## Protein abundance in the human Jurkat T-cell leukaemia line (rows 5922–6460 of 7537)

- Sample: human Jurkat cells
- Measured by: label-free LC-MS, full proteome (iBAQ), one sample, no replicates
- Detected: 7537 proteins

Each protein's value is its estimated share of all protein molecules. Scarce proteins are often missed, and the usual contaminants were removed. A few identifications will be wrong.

- PIK3C2A [3.5 ppm]
- STK11IP [3.5 ppm]
- DPH7 [3.5 ppm]
- CLSPN [3.5 ppm]
- AMBRA1 [3.5 ppm]
- TAF1 [3.5 ppm]
- ANKRD27 [3.5 ppm]
- ERF [3.4 ppm]
- YEATS2 [3.4 ppm]
- APOBEC3C [3.4 ppm]
- LIMCH1 [3.4 ppm]
- TXNIP [3.4 ppm]
- EFNB1 [3.4 ppm]
- ERCC6 [3.4 ppm]
- ATR [3.4 ppm]
- ZKSCAN4 [3.4 ppm]
- AGR2 [3.4 ppm]
- CEP162 [3.4 ppm]
- FAM114A1 [3.4 ppm]
- ZNF740 [3.4 ppm]
- GTPBP2 [3.4 ppm]
- PRDM15 [3.4 ppm]
- R3HDM2 [3.4 ppm]
- SLA2 [3.4 ppm]
- FIGNL1 [3.4 ppm]
- MICALL2 [3.4 ppm]
- BCL11A [3.4 ppm]
- CBLB [3.4 ppm]
- HSPA2 [3.4 ppm]
- SLX4IP [3.4 ppm]
- ZNF318 [3.4 ppm]
- ZXDC [3.4 ppm]
- MAP3K3 [3.4 ppm]
- WDR81 [3.4 ppm]
- GPRIN1 [3.4 ppm]
- CTTNBP2NL [3.4 ppm]
- NET1 [3.4 ppm]
- ATM [3.3 ppm]
- RNF149 [3.3 ppm]
- TMTC3 [3.3 ppm]
- BCOR [3.3 ppm]
- HEMGN [3.3 ppm]
- TRIO [3.3 ppm]
- INA [3.3 ppm]
- JMJD1C [3.3 ppm]
- ESCO2 [3.3 ppm]
- GPATCH2L [3.3 ppm]
- WDR43 [3.3 ppm]
- PIP5K1C [3.3 ppm]
- ZFYVE27 [3.3 ppm]
- ASB1 [3.3 ppm]
- STARD3 [3.3 ppm]
- DEAF1 [3.3 ppm]
- CD151 [3.3 ppm]
- NOVA1 [3.3 ppm]
- KIF16B [3.3 ppm]
- DIPK2A [3.3 ppm]
- AP5S1 [3.3 ppm]
- PDZD8 [3.3 ppm]
- JOSD1 [3.3 ppm]
- ZC2HC1A [3.2 ppm]
- SENP5 [3.2 ppm]
- HAUS8 [3.2 ppm]
- WIPF2 [3.2 ppm]
- GDPD1 [3.2 ppm]
- KIF20B [3.2 ppm]
- ADAT1 [3.2 ppm]
- EMILIN1 [3.2 ppm]
- TBCEL [3.2 ppm]
- CEP57 [3.2 ppm]
- GAR1 [3.2 ppm]
- MRPL42 [3.2 ppm]
- PLP2 [3.2 ppm]
- KDM4A [3.2 ppm]
- ATG9A [3.2 ppm]
- CD1C [3.2 ppm]
- SETDB1 [3.2 ppm]
- ZNHIT6 [3.2 ppm]
- CTU1 [3.2 ppm]
- ACAD10 [3.2 ppm]
- POMK [3.2 ppm]
- EURL [3.2 ppm]
- SCAF1 [3.2 ppm]
- FBH1 [3.2 ppm]
- FZR1 [3.1 ppm]
- PMS2P11 [3.1 ppm]
- TMEM50A [3.1 ppm]
- KLHL18 [3.1 ppm]
- SIN3B [3.1 ppm]
- TECPR2 [3.1 ppm]
- ANK3 [3.1 ppm]
- MTO1 [3.1 ppm]
- ZNF768 [3.1 ppm]
- MBOAT1 [3.1 ppm]
- MCL1 [3.1 ppm]
- CDC7 [3.1 ppm]
- POLG2 [3.1 ppm]
- NIPSNAP3A [3.1 ppm]
- SLIT1 [3.1 ppm]
- ANKRD50 [3.1 ppm]
- POC1A [3.1 ppm]
- ZNF652 [3.1 ppm]
- PITPNM1 [3.1 ppm]
- SNCB/SNCA [3.1 ppm]
- NAPB [3.1 ppm]
- LPIN1 [3.1 ppm]
- B4GALT5 [3.1 ppm]
- CYP2U1 [3.1 ppm]
- TAX1BP1 [3.1 ppm]
- NUMBL [3.1 ppm]
- NIPAL3 [3.1 ppm]
- BANP [3 ppm]
- PLEKHO2 [3 ppm]
- MAPK8IP3 [3 ppm]
- KDM5A [3 ppm]
- SGSH [3 ppm]
- E2F2 [3 ppm]
- MBIP [3 ppm]
- SRCAP [3 ppm]
- CLK3 [3 ppm]
- BBS7 [3 ppm]
- MSH3 [3 ppm]
- KCNA3/KCNA1/KCNA2 [3 ppm]
- PXDN [3 ppm]
- MT-ND1 [3 ppm]
- NFIC [3 ppm]
- SESTD1 [3 ppm]
- RNF216 [3 ppm]
- SLC52A2 [3 ppm]
- BRD8 [3 ppm]
- SLC46A1 [3 ppm]
- DKK1 [3 ppm]
- PJA1 [3 ppm]
- TRIM16 [3 ppm]
- MICU2 [3 ppm]
- TES [3 ppm]
- GPBP1 [3 ppm]
- TMCC1 [3 ppm]
- PPP1R13B [3 ppm]
- KBTBD8 [3 ppm]
- BRSK1 [3 ppm]
- TAF1C [3 ppm]
- USP34 [3 ppm]
- MBNL3 [3 ppm]
- GOLPH3L [3 ppm]
- ERN1 [3 ppm]
- KIDINS220 [2.9 ppm]
- PCGF1 [2.9 ppm]
- CRACR2A [2.9 ppm]
- EDRF1 [2.9 ppm]
- NFU1 [2.9 ppm]
- EPG5 [2.9 ppm]
- SLC25A15 [2.9 ppm]
- CCNL2 [2.9 ppm]
- CANT1 [2.9 ppm]
- NOTCH2 [2.9 ppm]
- SLC9A6 [2.9 ppm]
- TMEM219 [2.9 ppm]
- NT5C3A [2.9 ppm]
- FLAD1 [2.9 ppm]
- PIGO [2.9 ppm]
- AK4 [2.9 ppm]
- NOL4 [2.9 ppm]
- ICA1 [2.9 ppm]
- TRAPPC14 [2.9 ppm]
- CCDC14 [2.9 ppm]
- CCDC88B [2.9 ppm]
- SLC5A3 [2.9 ppm]
- TAB3 [2.9 ppm]
- TANC2 [2.9 ppm]
- PPP2R2D [2.9 ppm]
- IFT140 [2.9 ppm]
- TUBGCP5 [2.9 ppm]
- PAG1 [2.9 ppm]
- NSA2 [2.9 ppm]
- SPATS2L [2.9 ppm]
- FBXO45 [2.9 ppm]
- ASAP2 [2.9 ppm]
- ENDOG [2.9 ppm]
- EVPL [2.9 ppm]
- SULT1B1 [2.9 ppm]
- GGT1/GGT3P/GGT2P [2.9 ppm]
- KDM2A [2.9 ppm]
- BCL9 [2.8 ppm]
- STRA6 [2.8 ppm]
- IMP4 [2.8 ppm]
- GPR107 [2.8 ppm]
- BRCA1 [2.8 ppm]
- SELENOW [2.8 ppm]
- AEBP2 [2.8 ppm]
- MKRN3 [2.8 ppm]
- DNAJC16 [2.8 ppm]
- DTX1 [2.8 ppm]
- NCKAP5L [2.8 ppm]
- SNRNP48 [2.8 ppm]
- KSR1 [2.8 ppm]
- CR2 [2.8 ppm]
- RPS6KA4 [2.8 ppm]
- TBC1D20 [2.8 ppm]
- EPC2 [2.8 ppm]
- DLG3 [2.8 ppm]
- GALNT6 [2.8 ppm]
- TTC8 [2.8 ppm]
- STN1 [2.8 ppm]
- FAM89A [2.8 ppm]
- WDSUB1 [2.8 ppm]
- PON2 [2.8 ppm]
- PWWP3A [2.8 ppm]
- CMTM4 [2.8 ppm]
- CYB5A [2.8 ppm]
- CGREF1 [2.8 ppm]
- KNOP1 [2.8 ppm]
- SPG7 [2.8 ppm]
- FAAP100 [2.8 ppm]
- INPP5F [2.7 ppm]
- NR2F6 [2.7 ppm]
- EXTL3 [2.7 ppm]
- CTNNAL1 [2.7 ppm]
- MUTYH [2.7 ppm]
- OPTN [2.7 ppm]
- PCMTD1 [2.7 ppm]
- KMT2A [2.7 ppm]
- SPHK2 [2.7 ppm]
- VPS39 [2.7 ppm]
- ZNF92 [2.7 ppm]
- ICE2 [2.7 ppm]
- APBA3 [2.7 ppm]
- DTWD1 [2.7 ppm]
- VGLL4 [2.7 ppm]
- ZNF3 [2.7 ppm]
- TAPBPL [2.7 ppm]
- SLC22A5 [2.7 ppm]
- DNAJC1 [2.7 ppm]
- NEU1 [2.7 ppm]
- SKI [2.7 ppm]
- RNF25 [2.7 ppm]
- GTPBP6 [2.7 ppm]
- MRC2 [2.7 ppm]
- MYO7B [2.7 ppm]
- TYW1/TYW1B [2.7 ppm]
- DROSHA [2.7 ppm]
- EIF4G3 [2.7 ppm]
- PAQR4 [2.7 ppm]
- MCM10 [2.7 ppm]
- MTA3 [2.7 ppm]
- NAB2 [2.7 ppm]
- GORASP1 [2.7 ppm]
- KIRREL1 [2.7 ppm]
- HCN1 [2.7 ppm]
- CADM4 [2.7 ppm]
- DDX25 [2.7 ppm]
- RBM12B [2.7 ppm]
- NRXN1 [2.6 ppm]
- KLHL11 [2.6 ppm]
- RELB [2.6 ppm]
- ACACB [2.6 ppm]
- RBM45 [2.6 ppm]
- TFPT [2.6 ppm]
- IDUA [2.6 ppm]
- PANK1 [2.6 ppm]
- COX18 [2.6 ppm]
- GORAB [2.6 ppm]
- NFKBIE [2.6 ppm]
- CEP250 [2.6 ppm]
- ARHGEF12 [2.6 ppm]
- HELB [2.6 ppm]
- WDR20 [2.6 ppm]
- IGSF3 [2.6 ppm]
- SLC6A2 [2.6 ppm]
- HOOK2 [2.6 ppm]
- USP30 [2.6 ppm]
- DNAJC6 [2.6 ppm]
- SRGAP3 [2.6 ppm]
- N4BP2 [2.6 ppm]
- ATRN [2.6 ppm]
- PEX6 [2.6 ppm]
- RRAS [2.6 ppm]
- KIFBP [2.6 ppm]
- NEURL4 [2.6 ppm]
- FBRS [2.6 ppm]
- FASTKD1 [2.6 ppm]
- SAMSN1 [2.5 ppm]
- SNAP47 [2.5 ppm]
- FLVCR1 [2.5 ppm]
- ARHGAP12 [2.5 ppm]
- SMPD1 [2.5 ppm]
- CAPN6 [2.5 ppm]
- MYSM1 [2.5 ppm]
- TTL [2.5 ppm]
- PPFIBP1 [2.5 ppm]
- RRP7A [2.5 ppm]
- TTC13 [2.5 ppm]
- RELL1 [2.5 ppm]
- R3HCC1L [2.5 ppm]
- GUF1 [2.5 ppm]
- MLST8 [2.5 ppm]
- SLC30A1 [2.5 ppm]
- SPATA20 [2.5 ppm]
- ZNF184 [2.5 ppm]
- ABITRAM [2.5 ppm]
- FCSK [2.5 ppm]
- ELP5 [2.5 ppm]
- IMPACT [2.5 ppm]
- GGCX [2.5 ppm]
- UBN2 [2.5 ppm]
- RESF1 [2.5 ppm]
- SIK3 [2.5 ppm]
- STARD4 [2.5 ppm]
- ITGA6 [2.5 ppm]
- AGPAT3 [2.5 ppm]
- SLC30A6 [2.5 ppm]
- MYO5C [2.5 ppm]
- GK/GK3 [2.5 ppm]
- XPA [2.5 ppm]
- ZC3H12A [2.5 ppm]
- PRDM10 [2.5 ppm]
- DMXL1 [2.5 ppm]
- TMEM168 [2.5 ppm]
- STXBP4 [2.5 ppm]
- DAAM1 [2.5 ppm]
- ZNFX1 [2.5 ppm]
- PGBD5 [2.5 ppm]
- PPM1E [2.4 ppm]
- POLH [2.4 ppm]
- NPRL3 [2.4 ppm]
- RRP36/ING2 [2.4 ppm]
- IFT88 [2.4 ppm]
- SLA [2.4 ppm]
- L1CAM [2.4 ppm]
- RBBP8 [2.4 ppm]
- SNX33 [2.4 ppm]
- STAG1 [2.4 ppm]
- IP6K1 [2.4 ppm]
- DDX60L [2.4 ppm]
- EHBP1 [2.4 ppm]
- NECTIN4 [2.4 ppm]
- ADGRL1 [2.4 ppm]
- FUCA2 [2.4 ppm]
- ALKBH8 [2.4 ppm]
- UNC13B [2.4 ppm]
- SARM1 [2.4 ppm]
- HABP4 [2.4 ppm]
- DOCK9 [2.4 ppm]
- ZNF746 [2.4 ppm]
- PEAK1 [2.4 ppm]
- KBTBD7 [2.4 ppm]
- SEMA4B [2.4 ppm]
- GAB2 [2.4 ppm]
- CPNE2 [2.4 ppm]
- EPB41L3 [2.4 ppm]
- SH3PXD2B [2.4 ppm]
- ITGA1 [2.4 ppm]
- RAD54B [2.4 ppm]
- ECD [2.4 ppm]
- RBM4B [2.4 ppm]
- DALRD3 [2.4 ppm]
- EDEM1 [2.4 ppm]
- CTDSPL [2.4 ppm]
- GGT7 [2.4 ppm]
- ATP13A3 [2.4 ppm]
- USP32 [2.4 ppm]
- METTL17 [2.4 ppm]
- DNTTIP2 [2.4 ppm]
- HOMER2 [2.3 ppm]
- TMUB2 [2.3 ppm]
- TRIM22 [2.3 ppm]
- ATG2B [2.3 ppm]
- VMA22 [2.3 ppm]
- ATP13A2 [2.3 ppm]
- DNLZ [2.3 ppm]
- CAPN5 [2.3 ppm]
- VPS54 [2.3 ppm]
- ANKRD16 [2.3 ppm]
- GZF1 [2.3 ppm]
- NKX3-1 [2.3 ppm]
- ARHGEF16 [2.3 ppm]
- BLZF1 [2.3 ppm]
- SPDL1 [2.3 ppm]
- CLCN6 [2.3 ppm]
- USP37 [2.3 ppm]
- GNA12 [2.3 ppm]
- SLC25A30 [2.3 ppm]
- RBMX2 [2.3 ppm]
- LRRC14 [2.3 ppm]
- SNAPC4 [2.3 ppm]
- CLSTN1 [2.3 ppm]
- DIP2A [2.3 ppm]
- RXRA/RXRG [2.3 ppm]
- RMDN3 [2.3 ppm]
- HOXC8/HOXB8 [2.3 ppm]
- NRGN [2.3 ppm]
- REEP3 [2.2 ppm]
- TWSG1 [2.2 ppm]
- CARD19 [2.2 ppm]
- SYNE1 [2.2 ppm]
- FAM53B [2.2 ppm]
- TEAD1/TEAD4 [2.2 ppm]
- ISG20L2 [2.2 ppm]
- RPP25 [2.2 ppm]
- SIPA1L3 [2.2 ppm]
- FANCE [2.2 ppm]
- SH2D2A [2.2 ppm]
- ZBTB48 [2.2 ppm]
- KDM4C [2.2 ppm]
- LZTR1 [2.2 ppm]
- RNF130 [2.2 ppm]
- TRPC4AP [2.2 ppm]
- ADAM9 [2.2 ppm]
- ZNF703 [2.2 ppm]
- ATXN7 [2.2 ppm]
- WDR24 [2.2 ppm]
- ZDHHC17 [2.2 ppm]
- SPG11 [2.2 ppm]
- SSH2 [2.2 ppm]
- NKIRAS1 [2.2 ppm]
- RNF34 [2.2 ppm]
- IRF4 [2.2 ppm]
- CYB5R4 [2.2 ppm]
- TADA2A [2.2 ppm]
- SLC25A35 [2.2 ppm]
- HECA [2.2 ppm]
- C11orf68 [2.2 ppm]
- EPN3 [2.2 ppm]
- LIPA [2.2 ppm]
- CCHCR1 [2.2 ppm]
- PLEKHO1 [2.2 ppm]
- NDEL1 [2.2 ppm]
- LRRC45 [2.2 ppm]
- MTRF1 [2.2 ppm]
- AKNA [2.1 ppm]
- GPATCH2 [2.1 ppm]
- TMEM181 [2.1 ppm]
- ALKBH1 [2.1 ppm]
- STX8 [2.1 ppm]
- FA2H [2.1 ppm]
- SH2B1 [2.1 ppm]
- MGAT5 [2.1 ppm]
- XPR1 [2.1 ppm]
- DTNB [2.1 ppm]
- ZNF672 [2.1 ppm]
- CHD6 [2.1 ppm]
- RASAL1 [2.1 ppm]
- ADCY7 [2.1 ppm]
- CHGB [2.1 ppm]
- ZMYM1 [2.1 ppm]
- PLIN2 [2.1 ppm]
- SREBF1 [2.1 ppm]
- KBTBD6 [2.1 ppm]
- PHF14 [2.1 ppm]
- MYC [2.1 ppm]
- INVS [2.1 ppm]
- FHIP1B [2.1 ppm]
- INPPL1 [2.1 ppm]
- C19orf12 [2.1 ppm]
- ATG4A [2.1 ppm]
- SPI1 [2.1 ppm]
- RANBP17 [2.1 ppm]
- AMOTL1 [2.1 ppm]
- TTC28 [2.1 ppm]
- PI4KA [2.1 ppm]
- CDC42EP4 [2.1 ppm]
- ALG12 [2.1 ppm]
- FAM193B [2.1 ppm]
- DHX34 [2.1 ppm]
- RCN2 [2.1 ppm]
- CYRIA [2.1 ppm]
- MAGI3 [2.1 ppm]
- NAT1 [2.1 ppm]
- ITPR3 [2 ppm]
- SCARB1 [2 ppm]
- CCDC61 [2 ppm]
- ESPL1 [2 ppm]
- RERE [2 ppm]
- ABHD17A [2 ppm]
- HSF2 [2 ppm]
- RAB3IL1 [2 ppm]
- ANKH [2 ppm]
- KLHL42 [2 ppm]
- PHYKPL [2 ppm]
- YES1 [2 ppm]
- TEFM [2 ppm]
- NOCT [2 ppm]
- GTDC1 [2 ppm]
- KLHL7 [2 ppm]
- BRCA2 [2 ppm]
- PIK3CG [2 ppm]
- NMNAT3 [2 ppm]
- SETX [2 ppm]
- CEP192 [2 ppm]
- AKAP11 [2 ppm]
- RINL [2 ppm]
- TRAF4 [2 ppm]
- ORC1 [2 ppm]
- RC3H2 [2 ppm]
- GNPTG [2 ppm]
- SHPRH [2 ppm]
- E2F8 [2 ppm]
- SFI1 [2 ppm]
- MGAT4B [2 ppm]
- PPP1R3D [2 ppm]
- RMND1 [2 ppm]
- GALNT3 [1.9 ppm]
- SIRPA/SIRPB1 [1.9 ppm]
- SDCCAG8 [1.9 ppm]
- MON1A [1.9 ppm]
- ZDHHC3 [1.9 ppm]
- ESRP2 [1.9 ppm]
- ASPM [1.9 ppm]
- TMEM131 [1.9 ppm]
- FBXO30 [1.9 ppm]
- ZNF101 [1.9 ppm]
- TROAP [1.9 ppm]
- DEPDC1B [1.9 ppm]
- IKBKE [1.9 ppm]
- SERINC3 [1.9 ppm]
- ZHX1 [1.9 ppm]
- FIG4 [1.9 ppm]
- CPAP [1.9 ppm]
- ZBTB9 [1.9 ppm]
- FBXO42 [1.9 ppm]
- PIK3IP1 [1.9 ppm]
- SHF [1.9 ppm]
- GFOD1 [1.9 ppm]
- NBEA [1.9 ppm]
- PDE3B [1.9 ppm]
- PPP2R3B [1.9 ppm]
- QSER1 [1.9 ppm]
- PLEKHM2 [1.9 ppm]
- RTL1 [1.9 ppm]
- PLCB2 [1.9 ppm]
- PGM5 [1.9 ppm]
- ZBTB40 [1.9 ppm]
- TBCK [1.9 ppm]
- AZI2 [1.9 ppm]
- RASA3 [1.9 ppm]
- IFIH1 [1.9 ppm]
- TTC21B [1.9 ppm]
- IFT52 [1.9 ppm]
- TRIM41 [1.9 ppm]